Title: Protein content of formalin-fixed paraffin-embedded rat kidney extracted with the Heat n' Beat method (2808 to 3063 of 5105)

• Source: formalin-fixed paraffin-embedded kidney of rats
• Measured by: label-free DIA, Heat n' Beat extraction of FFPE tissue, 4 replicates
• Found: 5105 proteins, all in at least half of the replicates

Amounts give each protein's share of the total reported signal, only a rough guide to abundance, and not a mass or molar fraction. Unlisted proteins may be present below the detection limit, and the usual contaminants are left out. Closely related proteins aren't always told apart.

• Col5a1 (Collagen type V alpha 1 chain)  22 ppm
• Dtd1 (D-aminoacyl-tRNA deacylase)  22 ppm
• Gusb (Beta-glucuronidase)  22 ppm
• Ctss (Cathepsin S)  22 ppm
• Mtor (Serine/threonine-protein kinase mTOR)  22 ppm
• Dnai1 (Dynein axonemal intermediate chain 1)  22 ppm
• Prdx4 (Peroxiredoxin-4)  22 ppm
• Commd3 (COMM domain-containing protein 3)  22 ppm
• Pank4 (4'-phosphopantetheine phosphatase)  22 ppm
• Enpp1 (Ectonucleotide pyrophosphatase/phosphodiesterase family member 1)  22 ppm
• Mtx3  22 ppm
• Fbxo6 (F-box only protein 6)  22 ppm
• Wdr37 (WD repeat-containing protein 37)  22 ppm
• Cgn (Cingulin)  22 ppm
• Smu1 (WD40 repeat-containing protein SMU1)  22 ppm
• Phyhipl (Phytanoyl-CoA hydroxylase-interacting protein-like)  22 ppm
• Fn3k (protein-ribulosamine 3-kinase)  22 ppm
• Dync1li2 (Cytoplasmic dynein 1 light intermediate chain 2)  22 ppm
• Fxr2 (FMR1 autosomal homolog 2)  22 ppm
• Rab24 (RAB24, member RAS oncogene family)  22 ppm
• Gba1 (Glucosylceramidase)  21 ppm
• Ube4a (Ubiquitin conjugation factor E4 A)  21 ppm
• Fam98c (Family with sequence similarity 98, member C)  21 ppm
• Lxn (Latexin)  21 ppm
• ENSRNOG00000062762  21 ppm
• Plekha5 (Pleckstrin homology domain containing A5)  21 ppm
• Tsnax (Translin-associated protein X)  21 ppm
• F9 (Coagulation factor IX)  21 ppm
• Prpf40a (Pre-mRNA-processing factor 40 homolog A)  21 ppm
• Csnk1d (Casein kinase I isoform delta)  21 ppm
• Tpk1 (Thiamin pyrophosphokinase 1)  21 ppm
• Stt3b (Dolichyl-diphosphooligosaccharide--protein glycosyltransferase subunit STT3B)  21 ppm
• Mcm5 (DNA replication licensing factor MCM5)  21 ppm
• Sh3glb2  21 ppm
• Plpp3 (Phospholipid phosphatase 3)  21 ppm
• Maob (Amine oxidase [flavin-containing] B)  21 ppm
• Mrpl10 (Large ribosomal subunit protein uL10m)  21 ppm
• Spata21 (Spermatogenesis-associated protein 21)  21 ppm
• Sdf2l1 (Stromal cell-derived factor 2-like 1)  21 ppm
• Sart3 (Spliceosome associated factor 3, U4/U6 recycling protein)  21 ppm
• Ptprd (protein-tyrosine-phosphatase)  21 ppm
• Surf1  21 ppm
• Arpp19 (cAMP-regulated phosphoprotein 19)  21 ppm
• Dnajb12 (DnaJ heat shock protein family (Hsp40) member B12)  21 ppm
• Exoc1 (Exocyst complex component 1)  21 ppm
• Bcas2 (Pre-mRNA-splicing factor SPF27)  21 ppm
• Kif13b (Kinesin family member 13B)  21 ppm
• Mob4 (MOB-like protein phocein)  21 ppm
• Tor1aip1 (Torsin-1A-interacting protein 1)  21 ppm
• Chkb (Choline/ethanolamine kinase)  21 ppm
• Mtch1 (Mitochondrial carrier homolog 1)  21 ppm
• Vps51 (Vacuolar protein sorting-associated protein 51 homolog)  21 ppm
• Wars2 (tryptophan--tRNA ligase)  21 ppm
• Unc45a (Protein unc-45 homolog A)  21 ppm
• Gsdmd (Gasdermin D)  21 ppm
• Rps6ka1 (Ribosomal protein S6 kinase)  21 ppm
• Pdp2 ([Pyruvate dehydrogenase [acetyl-transferring]]-phosphatase 2, mitochondrial)  21 ppm
• Atpaf2 (ATP synthase mitochondrial F1 complex assembly factor 2)  21 ppm
• Cdh13  21 ppm
• RT1-Bb  21 ppm
• Kpna3 (Importin subunit alpha)  21 ppm
• S100a1 (Protein S100-A1)  21 ppm
• Lancl2 (LanC-like protein 2)  21 ppm
• Fmnl1 (Formin-like 1)  21 ppm
• Mfn2 (Mitofusin-2)  21 ppm
• Tdrp (Testis development-related protein)  21 ppm
• Hccs (Holocytochrome c-type synthase)  21 ppm
• Igbp1 (Immunoglobulin-binding protein 1)  21 ppm
• Sptb (Spectrin beta chain)  21 ppm
• Ddx23 (RNA helicase)  21 ppm
• Aqp2 (Aquaporin-2)  21 ppm
• Supt4h1 (SPT4 homolog, DSIF elongation factor subunit)  21 ppm
• Acsl4 (Long-chain-fatty-acid--CoA ligase 4)  21 ppm
• Ube3c (Ubiquitin-protein ligase E3C)  21 ppm
• Tmem109 (Voltage-gated monoatomic cation channel TMEM109)  21 ppm
• Arl2 (ADP-ribosylation factor-like protein 2)  21 ppm
• Rab4b (Ras-related protein Rab-4B)  21 ppm
• Unc119b (Malectin)  21 ppm
• Ly6c  21 ppm
• Rhot2 (Mitochondrial Rho GTPase 2)  21 ppm
• Sumf2  21 ppm
• Dgat1 (O-acyltransferase)  21 ppm
• Mrpl17 (Large ribosomal subunit protein bL17m)  21 ppm
• Atxn2l (Ataxin 2-like)  21 ppm
• Fermt3 (FERM domain containing kindlin 3)  21 ppm
• Slc8a1 (Sodium/calcium exchanger 1)  21 ppm
• Fam91a1 (Fam91a1 protein)  21 ppm
• Esam (Endothelial cell-selective adhesion molecule)  21 ppm
• Mrpl16 (Large ribosomal subunit protein uL16m)  21 ppm
• Ccdc51 (Mitochondrial potassium channel)  21 ppm
• Nucb2 (Nucleobindin-2)  21 ppm
• Tcerg1 (Transcription elongation regulator 1)  21 ppm
• Acsm1 (medium-chain acyl-CoA ligase)  21 ppm
• Larp4 (La ribonucleoprotein 4)  21 ppm
• Fn3krp (protein-ribulosamine 3-kinase)  21 ppm
• Cpt1b (Carnitine O-palmitoyltransferase 1, muscle isoform)  21 ppm
• Selenov (Selenoprotein V)  20 ppm
• Enpp5 (Ectonucleotide pyrophosphatase/phosphodiesterase family member 5)  20 ppm
• Eif2s3y (Eukaryotic translation initiation factor 2 subunit 3, Y-linked)  20 ppm
• Srsf4 (Serine and arginine rich splicing factor 4)  20 ppm
• Eipr1 (EARP and GARP complex-interacting protein 1)  20 ppm
• Egfr (Receptor protein-tyrosine kinase)  20 ppm
• Usp9y (ubiquitinyl hydrolase 1)  20 ppm
• Coq7 (NADPH-dependent 3-demethoxyubiquinone 3-hydroxylase, mitochondrial)  20 ppm
• Vps33a (Vacuolar protein sorting-associated protein 33A)  20 ppm
• Cul5 (Cullin-5)  20 ppm
• S100a4 (Protein S100-A4)  20 ppm
• Dnajc8 (DnaJ homolog subfamily C member 8)  20 ppm
• Zc3h15 (Zinc finger CCCH domain-containing protein 15)  20 ppm
• Baiap2 (BAR/IMD domain-containing adapter protein 2)  20 ppm
• Ubac2 (Ubiquitin-associated domain-containing protein 2)  20 ppm
• Rcn3 (Reticulocalbin-3)  20 ppm
• Dnph1 (5-hydroxymethyl-dUMP N-hydrolase)  20 ppm
• Bloc1s2 (Biogenesis of lysosome-related organelles complex-1 subunit 2)  20 ppm
• Pelo (Protein pelota homolog)  20 ppm
• Pacsin3 (Protein kinase C and casein kinase substrate in neurons 3)  20 ppm
• Praf2 (PRA1 family protein)  20 ppm
• Ctps1 (CTP synthase)  20 ppm
• Tfcp2  20 ppm
• Tomm34 (Mitochondrial import receptor subunit TOM34)  20 ppm
• Sfxn2 (Sidoreflexin)  20 ppm
• RT1-Da  20 ppm
• Pars2 (Probable proline--tRNA ligase, mitochondrial)  20 ppm
• Commd5 (COMM domain-containing protein 5)  20 ppm
• Zranb2 (Zinc finger Ran-binding domain-containing protein 2)  20 ppm
• Ccny (Cyclin Y)  20 ppm
• Trim72 (Tripartite motif-containing protein 72)  20 ppm, seen in 3 of 4
• Vps16 (Vacuolar protein sorting-associated protein 16 homolog)  20 ppm
• Sparc (SPARC)  20 ppm
• Stx3 (Syntaxin-3)  20 ppm
• Nolc1 (Nucleolar and coiled-body phosphoprotein 1)  20 ppm
• Vcam1 (Vascular cell adhesion protein 1)  20 ppm
• Abcc4 (Cystic fibrosis transmembrane conductance regulator)  20 ppm
• Relch (RAB11-binding protein RELCH)  20 ppm
• Lonp2 (Lon protease homolog 2, peroxisomal)  20 ppm
• Washc2 (WASH complex subunit 2)  20 ppm
• Keg1 (Glycine N-acyltransferase-like protein Keg1)  20 ppm
• Stau1 (Double-stranded RNA-binding protein Staufen homolog 1)  20 ppm
• Mrpl20 (Large ribosomal subunit protein bL20m)  20 ppm
• Sntb1  20 ppm
• Itgax (Integrin subunit alpha X)  20 ppm
• Col4a5 (Collagen type IV alpha 5 chain)  20 ppm
• Gstm7 (Glutathione S-transferase Mu 7)  20 ppm
• Hsbp1 (Heat shock factor-binding protein 1)  20 ppm
• Ptpmt1 (Phosphatidylglycerophosphatase and protein-tyrosine phosphatase 1)  20 ppm
• Tbc1d10a (TBC1 domain family, member 10a)  20 ppm
• Lemd3 (Inner nuclear membrane protein Man1)  20 ppm
• Ero1a (ERO1-like protein alpha)  20 ppm
• Snx4 (Sorting nexin-4)  20 ppm
• Cd1d (Antigen-presenting glycoprotein CD1d)  20 ppm
• Nup210 (Nuclear pore membrane glycoprotein 210)  20 ppm
• Emd (Emerin)  20 ppm
• Tes (Testin)  20 ppm
• Pip4p2 (Type 2 phosphatidylinositol 4,5-bisphosphate 4-phosphatase)  20 ppm
• Gys1 (Glycogen [starch] synthase, muscle)  20 ppm
• Raver1 (Ribonucleoprotein PTB-binding 1)  20 ppm
• Polr1c  20 ppm
• Atp5hl1  20 ppm
• Cars1 (Cysteine--tRNA ligase, cytoplasmic)  20 ppm
• Efemp2  20 ppm
• Ybx3 (Y-box-binding protein 3)  20 ppm
• Cox6a1 (Cytochrome c oxidase subunit 6A1, mitochondrial)  20 ppm
• Lsm4  20 ppm
• Eps15 (Epidermal growth factor receptor pathway substrate 15)  20 ppm
• Rars2 (Probable arginine--tRNA ligase, mitochondrial)  20 ppm
• Ythdf3  20 ppm
• Mmgt1 (ER membrane protein complex subunit 5)  20 ppm
• Wdr5 (WD repeat-containing protein 5)  20 ppm
• Ovca2  20 ppm
• Nisch (Nischarin)  20 ppm
• Homer3 (Homer protein homolog 3)  20 ppm
• Fmr1 (Fragile X messenger ribonucleoprotein 1)  20 ppm
• Gorasp1 (Golgi reassembly-stacking protein 1)  20 ppm
• Pkn2 (Serine/threonine-protein kinase N2)  19 ppm
• Ckap5 (Cytoskeleton-associated protein 5)  19 ppm
• Fech (Ferrochelatase)  19 ppm
• Snrnp40 (U5 small nuclear ribonucleoprotein 40 kDa protein)  19 ppm
• Stx11 (Syntaxin-11)  19 ppm, seen in 3 of 4
• Zfpl1 (Zinc finger protein-like 1)  19 ppm
• Kidins220 (Kinase D-interacting substrate of 220 kDa)  19 ppm
• Hspa14 (Heat shock 70 kDa protein 14)  19 ppm
• Lama2 (Laminin subunit alpha 2)  19 ppm
• Cpsf3 (Cleavage and polyadenylation specific factor 3)  19 ppm
• Serpina4  19 ppm
• Clec2d11 (C-type lectin domain family 2 member D11)  19 ppm
• Npl (N-acetylneuraminate lyase)  19 ppm
• Mcat (Malonyl-CoA-acyl carrier protein transacylase)  19 ppm
• Slc1a1 (Excitatory amino acid transporter 3)  19 ppm
• Lss (Lanosterol synthase)  19 ppm
• Trmt1 (tRNA (guanine(26)-N(2))-dimethyltransferase)  19 ppm
• Atg3 (Ubiquitin-like-conjugating enzyme ATG3)  19 ppm
• Hook3 (Protein Hook homolog 3)  19 ppm
• Elmo3 (Engulfment and cell motility protein 3)  19 ppm
• Aars2 (Alanine--tRNA ligase, mitochondrial)  19 ppm
• Golga2 (Golgin subfamily A member 2)  19 ppm
• Ubfd1 (Ubiquitin family domain containing 1)  19 ppm
• Sphk2  19 ppm
• Dpy30 (Protein dpy-30 homolog)  19 ppm
• Gsk3a (Glycogen synthase kinase-3 alpha)  19 ppm
• Polr2d  19 ppm
• Arfgef3 (ARFGEF family member 3)  19 ppm
• Col14a1 (Collagen alpha-1(XIV) chain)  19 ppm
• Fdx2 (Ferredoxin-2, mitochondrial)  19 ppm
• Slc25a15 (Mitochondrial ornithine transporter 1)  19 ppm
• Mrps11  19 ppm
• Gpaa1  19 ppm
• Ttc1 (Tetratricopeptide repeat protein 1)  19 ppm
• Pm20d2 (Xaa-Arg dipeptidase)  19 ppm
• Tymp  19 ppm
• Sgpp1 (Sphingosine-1-phosphate phosphatase 1)  19 ppm
• Slc2a1 (Solute carrier family 2, facilitated glucose transporter member 1)  19 ppm
• Chmp3 (Charged multivesicular body protein 3)  19 ppm
• Gadd45gip1 (Large ribosomal subunit protein mL64)  19 ppm
• ENSRNOG00000066971 (Ig-like domain-containing protein)  19 ppm
• Nup153 (Nuclear pore complex protein Nup153)  19 ppm
• Hip1r (Huntingtin interacting protein 1 related)  19 ppm
• Fcho2 (F-BAR domain only protein 2)  19 ppm
• Nol7 (Nucleolar protein 7)  19 ppm
• Nphs1 (Nephrin)  19 ppm
• Pdcd2l (Programmed cell death 2-like)  19 ppm, seen in 3 of 4
• Gc  19 ppm, seen in 3 of 4
• Ppt1 (Palmitoyl-protein thioesterase 1)  19 ppm
• Arap1 (Arf-GAP with Rho-GAP domain, ANK repeat and PH domain-containing protein 1)  19 ppm, seen in 3 of 4
• Esyt2 (Extended synaptotagmin-2)  19 ppm
• App (Amyloid-beta precursor protein)  19 ppm
• Slc9a6 (Sodium/hydrogen exchanger 6)  19 ppm
• Ivns1abp (Influenza virus NS1A binding protein)  19 ppm
• Mrps25 (Small ribosomal subunit protein mS25)  19 ppm
• Fhod1 (Formin homology 2 domain containing 1)  19 ppm
• Prkaa2 (5'-AMP-activated protein kinase catalytic subunit alpha-2)  19 ppm
• Snap29 (Synaptosomal-associated protein 29)  19 ppm
• Lgals3bp (Galectin-3-binding protein)  19 ppm
• Stxbp3 (Syntaxin binding protein 3)  19 ppm
• Hdgfl2 (Hepatoma-derived growth factor-related protein 2)  19 ppm
• Uck1 (Uridine-cytidine kinase)  19 ppm
• Mrps15 (Small ribosomal subunit protein uS15m)  19 ppm
• Exoc3 (Exocyst complex component 3)  19 ppm
• Cog7 (Conserved oligomeric Golgi complex subunit 7)  19 ppm
• Lamtor2 (Late endosomal/lysosomal adaptor, MAPK and MTOR activator 2)  19 ppm
• Inpp5f (Inositol polyphosphate-5-phosphatase F)  19 ppm
• Rragc (Ras-related GTP-binding protein)  19 ppm
• Rcn2 (Reticulocalbin 2)  19 ppm
• Stk38 (non-specific serine/threonine protein kinase)  19 ppm
• Wbp11 (WW domain-binding protein 11)  19 ppm
• Pld3 (5'-3' exonuclease PLD3)  19 ppm
• Prkaa1 (5'-AMP-activated protein kinase catalytic subunit alpha-1)  19 ppm
• Srsf9 (Serine/arginine-rich splicing factor 9)  19 ppm
• Nck1 (Cytoplasmic protein)  19 ppm
• Gbf1 (Golgi brefeldin A resistant guanine nucleotide exchange factor 1)  19 ppm
• Elac2 (Zinc phosphodiesterase ELAC protein 2)  19 ppm
• Ppfibp2 (PPFIA binding protein 2)  19 ppm
• Atg7 (Ubiquitin-like modifier-activating enzyme ATG7)  19 ppm
• Rprd1b (Regulation of nuclear pre-mRNA domain-containing protein)  19 ppm
• Nars2 (asparagine--tRNA ligase)  19 ppm
• Eif2b4 (Translation initiation factor eIF2B subunit delta)  19 ppm
• Nsdhl (Sterol-4-alpha-carboxylate 3-dehydrogenase, decarboxylating)  19 ppm